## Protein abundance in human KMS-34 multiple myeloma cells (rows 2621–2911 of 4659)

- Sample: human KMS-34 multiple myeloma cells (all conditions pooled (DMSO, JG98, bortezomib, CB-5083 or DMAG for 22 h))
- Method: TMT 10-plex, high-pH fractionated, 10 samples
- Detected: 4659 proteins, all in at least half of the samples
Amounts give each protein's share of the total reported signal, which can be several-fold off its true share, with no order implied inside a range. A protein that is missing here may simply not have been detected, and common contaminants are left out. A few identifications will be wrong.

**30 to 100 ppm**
{"gene name": "AAMDC", "description": "Mth938 domain-containing protein"}
{"gene name": "ABCB7", "description": "Iron-sulfur clusters transporter ABCB7, mitochondrial"}
{"gene name": "ABRACL", "description": "Costars family protein ABRACL"}
{"gene name": "ABRAXAS2", "description": "BRISC complex subunit Abraxas 2"}
{"gene name": "ACSL5", "description": "Long-chain-fatty-acid--CoA ligase 5"}
{"gene name": "ADO", "description": "2-aminoethanethiol dioxygenase"}
{"gene name": "AGFG1", "description": "Arf-GAP domain and FG repeat-containing protein 1"}
{"gene name": "AGL", "description": "Glycogen debranching enzyme"}
{"gene name": "AK6", "description": "Adenylate kinase isoenzyme 6"}
{"gene name": "AKAP1", "description": "A-kinase anchor protein 1, mitochondrial"}
{"gene name": "ALG2", "description": "Alpha-1,3/1,6-mannosyltransferase ALG2"}
{"gene name": "ANLN", "description": "Anillin"}
{"gene name": "AP2A2", "description": "AP-2 complex subunit alpha-2"}
{"gene name": "AP3M1", "description": "AP-3 complex subunit mu-1"}
{"gene name": "APOO", "description": "MICOS complex subunit MIC26"}
{"gene name": "APOOL", "description": "MICOS complex subunit MIC27"}
{"gene name": "ARFGEF1", "description": "Brefeldin A-inhibited guanine nucleotide-exchange protein 1"}
{"gene name": "ARHGAP17", "description": "Rho GTPase-activating protein 17"}
{"gene name": "ARID4B", "description": "AT-rich interactive domain-containing protein 4B"}
{"gene name": "ARL6IP5", "description": "PRA1 family protein 3"}
{"gene name": "ARMC10", "description": "Armadillo repeat-containing protein 10"}
{"gene name": "ARMCX3", "description": "Armadillo repeat-containing X-linked protein 3"}
{"gene name": "ARPC1A", "description": "Actin-related protein 2/3 complex subunit 1A"}
{"gene name": "ARPC5", "description": "Actin-related protein 2/3 complex subunit 5"}
{"gene name": "ASPSCR1", "description": "Tether containing UBX domain for GLUT4"}
{"gene name": "ATG4B", "description": "Cysteine protease ATG4B"}
{"gene name": "ATL2", "description": "Atlastin-2"}
{"gene name": "ATP5MK", "description": "ATP synthase F(0) complex subunit k, mitochondrial"}
{"gene name": "ATP6V1D", "description": "V-type proton ATPase subunit D"}
{"gene name": "AUP1", "description": "Lipid droplet-regulating VLDL assembly factor AUP1"}
{"gene name": "B4GALT1", "description": "Beta-1,4-galactosyltransferase 1"}
{"gene name": "BABAM2", "description": "BRISC and BRCA1-A complex member 2"}
{"gene name": "BAX", "description": "Apoptosis regulator BAX"}
{"gene name": "BOD1L1", "description": "Biorientation of chromosomes in cell division protein 1-like 1"}
{"gene name": "BRAP", "description": "BRCA1-associated protein"}
{"gene name": "BRD7", "description": "Bromodomain-containing protein 7"}
{"gene name": "BTF3L4", "description": "Transcription factor BTF3 homolog 4"}
{"gene name": "C4B/C4A", "description": "Complement C4-B"}
{"gene name": "CAB39", "description": "Calcium-binding protein 39"}
{"gene name": "CACTIN", "description": "Splicing factor Cactin"}
{"gene name": "CARM1", "description": "Histone-arginine methyltransferase CARM1"}
{"gene name": "CC2D1A", "description": "Coiled-coil and C2 domain-containing protein 1A"}
{"gene name": "CCDC186", "description": "Coiled-coil domain-containing protein 186"}
{"gene name": "CCDC22", "description": "Coiled-coil domain-containing protein 22"}
{"gene name": "CCDC25", "description": "Coiled-coil domain-containing protein 25"}
{"gene name": "CCDC9", "description": "Coiled-coil domain-containing protein 9"}
{"gene name": "CCL3/CCL3L1", "description": "C-C motif chemokine 3"}
{"gene name": "CCPG1", "description": "Cell cycle progression protein 1"}
{"gene name": "CDC26", "description": "Anaphase-promoting complex subunit CDC26"}
{"gene name": "CEP41", "description": "Centrosomal protein of 41 kDa"}
{"gene name": "CEP55", "description": "Centrosomal protein of 55 kDa"}
{"gene name": "CGAS", "description": "Cyclic GMP-AMP synthase"}
{"gene name": "CGGBP1", "description": "CGG triplet repeat-binding protein 1"}
{"gene name": "CHLSN", "description": "Protein cholesin"}
{"gene name": "CHP1", "description": "Calcineurin B homologous protein 1"}
{"gene name": "CHRAC1", "description": "Chromatin accessibility complex protein 1"}
{"gene name": "CNBP", "description": "CCHC-type zinc finger nucleic acid binding protein"}
{"gene name": "CNOT2", "description": "CCR4-NOT transcription complex subunit 2"}
{"gene name": "COMMD3", "description": "COMM domain-containing protein 3"}
{"gene name": "COMMD6", "description": "COMM domain-containing protein 6"}
{"gene name": "COPS7B", "description": "COP9 signalosome complex subunit 7b"}
{"gene name": "COQ9", "description": "Ubiquinone biosynthesis protein COQ9, mitochondrial"}
{"gene name": "COX7C", "description": "Cytochrome c oxidase subunit 7C, mitochondrial"}
{"gene name": "CRELD2", "description": "Protein disulfide isomerase CRELD2"}
{"gene name": "CRNKL1", "description": "Crooked neck-like protein 1"}
{"gene name": "CSNK1A1", "description": "Casein kinase I isoform alpha"}
{"gene name": "CTH", "description": "Cystathionine gamma-lyase"}
{"gene name": "CYBC1", "description": "Cytochrome b-245 chaperone 1"}
{"gene name": "DCAF7", "description": "DDB1- and CUL4-associated factor 7"}
{"gene name": "DCTD", "description": "Deoxycytidylate deaminase"}
{"gene name": "DCTN5", "description": "Dynactin subunit 5"}
{"gene name": "DDI2", "description": "Protein DDI1 homolog 2"}
{"gene name": "DDX50", "description": "ATP-dependent RNA helicase DDX50"}
{"gene name": "DDX55", "description": "ATP-dependent RNA helicase DDX55"}
{"gene name": "DERL1", "description": "Derlin-1"}
{"gene name": "DGLUCY", "description": "D-glutamate cyclase, mitochondrial"}
{"gene name": "DHX33", "description": "ATP-dependent RNA helicase DHX33"}
{"gene name": "DHX37", "description": "Probable ATP-dependent RNA helicase DHX37"}
{"gene name": "DHX57", "description": "Putative ATP-dependent RNA helicase DHX57"}
{"gene name": "DNAAF10", "description": "Dynein axonemal assembly factor 10"}
{"gene name": "DNM3", "description": "Dynamin-3"}
{"gene name": "DOHH", "description": "Deoxyhypusine hydroxylase"}
{"gene name": "DUSP12", "description": "Dual specificity protein phosphatase 12"}
{"gene name": "EEA1", "description": "Early endosome antigen 1"}
{"gene name": "EFL1", "description": "Elongation factor-like GTPase 1"}
{"gene name": "EGLN1", "description": "Egl nine homolog 1"}
{"gene name": "EIF1AD", "description": "Probable RNA-binding protein EIF1AD"}
{"gene name": "EIF2B2", "description": "Translation initiation factor eIF2B subunit beta"}
{"gene name": "EMC10", "description": "ER membrane protein complex subunit 10"}
{"gene name": "EML3", "description": "Echinoderm microtubule-associated protein-like 3"}
{"gene name": "ERICH1", "description": "Glutamate-rich protein 1"}
{"gene name": "ESF1", "description": "ESF1 homolog"}
{"gene name": "EXOC1", "description": "Exocyst complex component 1"}
{"gene name": "EXOC4", "description": "Exocyst complex component 4"}
{"gene name": "EXOC8", "description": "Exocyst complex component 8"}
{"gene name": "EXOSC2", "description": "Exosome complex component RRP4"}
{"gene name": "EZH2", "description": "Histone-lysine N-methyltransferase EZH2"}
{"gene name": "FAS", "description": "Tumor necrosis factor receptor superfamily member 6"}
{"gene name": "FER", "description": "Tyrosine-protein kinase Fer"}
{"gene name": "FLYWCH2", "description": "FLYWCH family member 2"}
{"gene name": "FNDC3A", "description": "Fibronectin type-III domain-containing protein 3A"}
{"gene name": "FTO", "description": "Alpha-ketoglutarate-dependent dioxygenase FTO"}
{"gene name": "FUNDC2", "description": "FUN14 domain-containing protein 2"}
{"gene name": "FYTTD1", "description": "UAP56-interacting factor"}
{"gene name": "GADD45GIP1", "description": "Large ribosomal subunit protein mL64"}
{"gene name": "GATAD2A", "description": "Transcriptional repressor p66-alpha"}
{"gene name": "GGA2", "description": "ADP-ribosylation factor-binding protein GGA2"}
{"gene name": "GLB1", "description": "Beta-galactosidase"}
{"gene name": "GMPPB", "description": "Mannose-1-phosphate guanylyltransferase catalytic subunit beta"}
{"gene name": "GNAI3", "description": "Guanine nucleotide-binding protein G(i) subunit alpha-3"}
{"gene name": "GRK2", "description": "Beta-adrenergic receptor kinase 1"}
{"gene name": "GTPBP10", "description": "GTP-binding protein 10"}
{"gene name": "GTPBP3", "description": "5-taurinomethyluridine-[tRNA] synthase subunit GTPB3, mitochondrial"}
{"gene name": "HAUS6", "description": "HAUS augmin-like complex subunit 6"}
{"gene name": "HAX1", "description": "HCLS1-associated protein X-1"}
{"gene name": "HERC2", "description": "E3 ubiquitin-protein ligase HERC2"}
{"gene name": "HPCAL1/HPCA", "description": "Hippocalcin-like protein 1"}
{"gene name": "HS1BP3", "description": "HCLS1-binding protein 3"}
{"gene name": "HSF1", "description": "Heat shock factor protein 1"}
{"gene name": "HTRA2", "description": "Serine protease HTRA2, mitochondrial"}
{"gene name": "ICAM2", "description": "Intercellular adhesion molecule 2"}
{"gene name": "IFI30", "description": "Gamma-interferon-inducible lysosomal thiol reductase"}
{"gene name": "IK", "description": "Protein Red"}
{"gene name": "IKBKB", "description": "Inhibitor of nuclear factor kappa-B kinase subunit beta"}
{"gene name": "ILK", "description": "Scaffold protein ILK"}
{"gene name": "INPPL1", "description": "Phosphatidylinositol 3,4,5-trisphosphate 5-phosphatase 2"}
{"gene name": "IRAK4", "description": "Interleukin-1 receptor-associated kinase 4"}
{"gene name": "IRF2BP1", "description": "Interferon regulatory factor 2-binding protein 1"}
{"gene name": "ITPR1", "description": "Inositol 1,4,5-trisphosphate-gated calcium channel ITPR1"}
{"gene name": "KCTD10", "description": "BTB/POZ domain-containing adapter for CUL3-mediated RhoA degradation protein 3"}
{"gene name": "KDM4A", "description": "Lysine-specific demethylase 4A"}
{"gene name": "KIF15", "description": "Kinesin-like protein KIF15"}
{"gene name": "KIF22", "description": "Kinesin-like protein KIF22"}
{"gene name": "KLHDC4", "description": "Kelch domain-containing protein 4"}
{"gene name": "KRAS", "description": "GTPase KRas"}
{"gene name": "LENG8", "description": "Leukocyte receptor cluster member 8"}
{"gene name": "LIMA1", "description": "LIM domain and actin-binding protein 1"}
{"gene name": "LPCAT1", "description": "Lysophosphatidylcholine acyltransferase 1"}
{"gene name": "LTN1", "description": "E3 ubiquitin-protein ligase listerin"}
{"gene name": "MAN1A2", "description": "Mannosyl-oligosaccharide 1,2-alpha-mannosidase IB"}
{"gene name": "MCC", "description": "Colorectal mutant cancer protein"}
{"gene name": "MDN1", "description": "Midasin"}
{"gene name": "MDP1", "description": "Magnesium-dependent phosphatase 1"}
{"gene name": "MED8", "description": "Mediator of RNA polymerase II transcription subunit 8"}
{"gene name": "MEMO1", "description": "Protein MEMO1"}
{"gene name": "MEN1", "description": "Menin"}
{"gene name": "MLF2", "description": "Myeloid leukemia factor 2"}
{"gene name": "MORF4L1", "description": "Mortality factor 4-like protein 1"}
{"gene name": "MRPL38", "description": "Large ribosomal subunit protein mL38"}
{"gene name": "MRPL4", "description": "Large ribosomal subunit protein uL4m"}
{"gene name": "MRPL51", "description": "Large ribosomal subunit protein mL51"}
{"gene name": "MRPL53", "description": "Large ribosomal subunit protein mL53"}
{"gene name": "MRPS10", "description": "Small ribosomal subunit protein uS10m"}
{"gene name": "MRPS18A", "description": "Large ribosomal subunit protein mL66"}
{"gene name": "MTX2", "description": "Metaxin-2"}
{"gene name": "MYO1D", "description": "Unconventional myosin-Id"}
{"gene name": "MYO9B", "description": "Unconventional myosin-IXb"}
{"gene name": "NAGK", "description": "N-acetyl-D-glucosamine kinase"}
{"gene name": "NARS2", "description": "Asparaginyl-tRNA synthetase"}
{"gene name": "NCAPG", "description": "Condensin complex subunit 3"}
{"gene name": "NCBP3", "description": "Nuclear cap-binding protein subunit 3"}
{"gene name": "NDUFA11", "description": "NADH dehydrogenase [ubiquinone] 1 alpha subcomplex subunit 11"}
{"gene name": "NDUFA9", "description": "NADH dehydrogenase [ubiquinone] 1 alpha subcomplex subunit 9, mitochondrial"}
{"gene name": "NECAP1", "description": "Adaptin ear-binding coat-associated protein 1"}
{"gene name": "NEK7", "description": "Serine/threonine-protein kinase Nek7"}
{"gene name": "NEMF", "description": "Ribosome quality control complex subunit NEMF"}
{"gene name": "NFKBIB", "description": "NF-kappa-B inhibitor beta"}
{"gene name": "NHLRC2", "description": "NHL repeat-containing protein 2"}
{"gene name": "NLE1", "description": "Notchless protein homolog 1"}
{"gene name": "NOL3", "description": "Nucleolar protein 3"}
{"gene name": "NOPCHAP1", "description": "NOP protein chaperone 1"}
{"gene name": "NSA2", "description": "Ribosome biogenesis protein NSA2 homolog"}
{"gene name": "NUBP2", "description": "Cytosolic Fe-S cluster assembly factor NUBP2"}
{"gene name": "NUDT16", "description": "U8 snoRNA-decapping enzyme"}
{"gene name": "NUDT19", "description": "Acyl-coenzyme A diphosphatase NUDT19"}
{"gene name": "NUMB/NUMBL", "description": "Protein numb homolog"}
{"gene name": "NUP188", "description": "Nucleoporin NUP188"}
{"gene name": "OARD1", "description": "ADP-ribose glycohydrolase OARD1"}
{"gene name": "PARD3", "description": "Partitioning defective 3 homolog"}
{"gene name": "PCID2", "description": "PCI domain-containing protein 2"}
{"gene name": "PCYT2", "description": "Ethanolamine-phosphate cytidylyltransferase"}
{"gene name": "PDRG1", "description": "p53 and DNA damage-regulated protein 1"}
{"gene name": "PEF1", "description": "Peflin"}
{"gene name": "PHACTR4", "description": "Phosphatase and actin regulator 4"}
{"gene name": "PHAX", "description": "Phosphorylated adapter RNA export protein"}
{"gene name": "PI4K2A", "description": "Phosphatidylinositol 4-kinase type 2-alpha"}
{"gene name": "PIP4K2B", "description": "Phosphatidylinositol 5-phosphate 4-kinase type-2 beta"}
{"gene name": "PJA2", "description": "E3 ubiquitin-protein ligase Praja-2"}
{"gene name": "PLRG1", "description": "Pleiotropic regulator 1"}
{"gene name": "POLR2I", "description": "DNA-directed RNA polymerase II subunit RPB9"}
{"gene name": "POLR2L", "description": "DNA-directed RNA polymerases I, II, and III subunit RPABC5"}
{"gene name": "POLR3K", "description": "DNA-directed RNA polymerase III subunit RPC10"}
{"gene name": "POM121/POM121C", "description": "Nuclear envelope pore membrane protein POM 121"}
{"gene name": "POP7", "description": "Ribonuclease P protein subunit p20"}
{"gene name": "PPIL3", "description": "Peptidyl-prolyl cis-trans isomerase-like 3"}
{"gene name": "PPP1R10", "description": "Serine/threonine-protein phosphatase 1 regulatory subunit 10"}
{"gene name": "PPWD1", "description": "Peptidylprolyl isomerase domain and WD repeat-containing protein 1"}
{"gene name": "PRKD2", "description": "Serine/threonine-protein kinase D2"}
{"gene name": "PRPF38B", "description": "Pre-mRNA-splicing factor 38B"}
{"gene name": "PSMB5", "description": "Proteasome subunit beta type-5"}
{"gene name": "PSMG2", "description": "Proteasome assembly chaperone 2"}
{"gene name": "PTBP3", "description": "Polypyrimidine tract-binding protein 3"}
{"gene name": "PTCD1", "description": "Pentatricopeptide repeat-containing protein 1, mitochondrial"}
{"gene name": "PTDSS1", "description": "Phosphatidylserine synthase 1"}
{"gene name": "PTER", "description": "N-acetyltaurine hydrolase"}
{"gene name": "RAB30", "description": "Ras-related protein Rab-30"}
{"gene name": "RAB4B", "description": "Ras-related protein Rab-4B"}
{"gene name": "RABGAP1", "description": "Rab GTPase-activating protein 1"}
{"gene name": "RABL3", "description": "Rab-like protein 3"}
{"gene name": "RACGAP1", "description": "Rac GTPase-activating protein 1"}
{"gene name": "RBIS", "description": "Ribosomal biogenesis factor"}
{"gene name": "RBM6", "description": "RNA-binding protein 6"}
{"gene name": "RCC1L", "description": "RCC1-like G exchanging factor-like protein"}
{"gene name": "RDH14", "description": "Retinol dehydrogenase 14"}
{"gene name": "RGPD4", "description": "RanBP2-like and GRIP domain-containing protein 4"}
{"gene name": "RIC8A", "description": "Chaperone Ric-8A"}
{"gene name": "RMDN1", "description": "Regulator of microtubule dynamics protein 1"}
{"gene name": "RP2", "description": "Protein XRP2"}
{"gene name": "RPL36AL", "description": "Ribosomal protein eL42-like"}
{"gene name": "RPL39P5/RPL39", "description": "Putative ribosomal protein eL39-like 5"}
{"gene name": "RPS6KA1", "description": "Ribosomal protein S6 kinase alpha-1"}
{"gene name": "RPS6KA3", "description": "Ribosomal protein S6 kinase alpha-3"}
{"gene name": "RPUSD2", "description": "Pseudouridylate synthase RPUSD2"}
{"gene name": "RRP36", "description": "Ribosomal RNA processing protein 36 homolog"}
{"gene name": "RSL24D1", "description": "Probable ribosome biogenesis protein RLP24"}
{"gene name": "RSRC2", "description": "Arginine/serine-rich coiled-coil protein 2"}
{"gene name": "RUFY1", "description": "RUN and FYVE domain-containing protein 1"}
{"gene name": "S100A13", "description": "Protein S100-A13"}
{"gene name": "SAP30", "description": "Histone deacetylase complex subunit SAP30"}
{"gene name": "SCAMP1", "description": "Secretory carrier-associated membrane protein 1"}
{"gene name": "SH3KBP1", "description": "SH3 domain-containing kinase-binding protein 1"}
{"gene name": "SKIC2", "description": "Superkiller complex protein 2"}
{"gene name": "SLC25A4", "description": "ADP/ATP translocase 1"}
{"gene name": "SLC27A4", "description": "Long-chain fatty acid transport protein 4"}
{"gene name": "SLC35B2", "description": "Adenosine 3'-phospho 5'-phosphosulfate transporter 1"}
{"gene name": "SPATS2L", "description": "SPATS2-like protein"}
{"gene name": "SPCS1", "description": "Signal peptidase complex subunit 1"}
{"gene name": "SPEN", "description": "Msx2-interacting protein"}
{"gene name": "SSU72", "description": "RNA polymerase II subunit A C-terminal domain phosphatase SSU72"}
{"gene name": "SUGP2", "description": "SURP and G-patch domain-containing protein 2"}
{"gene name": "SURF1", "description": "Surfeit locus protein 1"}
{"gene name": "SYVN1", "description": "E3 ubiquitin-protein ligase synoviolin"}
{"gene name": "TACC1", "description": "Transforming acidic coiled-coil-containing protein 1"}
{"gene name": "TAOK3", "description": "Serine/threonine-protein kinase TAO3"}
{"gene name": "TBC1D5", "description": "TBC1 domain family member 5"}
{"gene name": "TBCC", "description": "Tubulin-specific chaperone C"}
{"gene name": "TCEAL4", "description": "Transcription elongation factor A protein-like 4"}
{"gene name": "TIMM10", "description": "Mitochondrial import inner membrane translocase subunit Tim10"}
{"gene name": "TIMM10B", "description": "Mitochondrial import inner membrane translocase subunit Tim10 B"}
{"gene name": "TM9SF3", "description": "Transmembrane 9 superfamily member 3"}
{"gene name": "TMEM87A", "description": "Transmembrane protein 87A"}
{"gene name": "TOE1", "description": "Target of EGR1 protein 1"}
{"gene name": "TOMM20", "description": "Mitochondrial import receptor subunit TOM20 homolog"}
{"gene name": "TOMM22", "description": "Mitochondrial import receptor subunit TOM22 homolog"}
{"gene name": "TRAM1", "description": "Translocating chain-associated membrane protein 1"}
{"gene name": "TRIM65", "description": "E3 ubiquitin-protein ligase TRIM65"}
{"gene name": "TRRAP", "description": "Transformation/transcription domain-associated protein"}
{"gene name": "TUBB4A", "description": "Tubulin beta-4A chain"}
{"gene name": "UBA52", "description": "Ubiquitin-ribosomal protein eL40 fusion protein"}
{"gene name": "UBFD1", "description": "Ubiquitin domain-containing protein UBFD1"}
{"gene name": "UBQLN4", "description": "Ubiquilin-4"}
{"gene name": "UCK2", "description": "Uridine-cytidine kinase 2"}
{"gene name": "UQCC2", "description": "Ubiquinol-cytochrome c reductase complex assembly factor 2"}
{"gene name": "USF2", "description": "Upstream stimulatory factor 2"}
{"gene name": "USP13", "description": "Ubiquitin carboxyl-terminal hydrolase 13"}
{"gene name": "USP36", "description": "Ubiquitin carboxyl-terminal hydrolase 36"}
{"gene name": "UTP15", "description": "U3 small nucleolar RNA-associated protein 15 homolog"}
{"gene name": "VPS18", "description": "Vacuolar protein sorting-associated protein 18 homolog"}
{"gene name": "VPS26A", "description": "Vacuolar protein sorting-associated protein 26A"}
{"gene name": "VPS33B", "description": "Vacuolar protein sorting-associated protein 33B"}
{"gene name": "VPS4B", "description": "Vacuolar protein sorting-associated protein 4B"}
{"gene name": "VPS50", "description": "Syndetin"}
{"gene name": "WARS2", "description": "Tryptophan--tRNA ligase, mitochondrial"}
{"gene name": "WASH3P/WASH2P/WASHC1", "description": "Putative WAS protein family homolog 3"}
{"gene name": "WBP2", "description": "WW domain-binding protein 2"}
{"gene name": "WDR18", "description": "WD repeat-containing protein 18"}
{"gene name": "WDR26", "description": "WD repeat-containing protein 26"}
{"gene name": "WDR77", "description": "Methylosome protein WDR77"}
{"gene name": "XPNPEP1", "description": "Xaa-Pro aminopeptidase 1"}
{"gene name": "YTHDC2", "description": "3'-5' RNA helicase YTHDC2"}
{"gene name": "ZC3H14", "description": "Zinc finger CCCH domain-containing protein 14"}
{"gene name": "ZC3H7B", "description": "Zinc finger CCCH domain-containing protein 7B"}
{"gene name": "ZC3HC1", "description": "Zinc finger C3HC-type protein 1"}
{"gene name": "ZFPL1", "description": "Zinc finger protein-like 1"}
{"gene name": "ZNF143", "description": "Zinc finger protein 143"}
{"gene name": "ZNF330", "description": "Zinc finger protein 330"}
{"gene name": "ZNF593", "description": "Zinc finger protein 593"}
{"gene name": "ZNF687", "description": "Zinc finger protein 687"}
{"gene name": "ZNF787", "description": "Zinc finger protein 787"}
{"gene name": "ZNHIT6", "description": "Box C/D snoRNA protein 1"}
{"gene name": "ZNRD2", "description": "Protein ZNRD2"}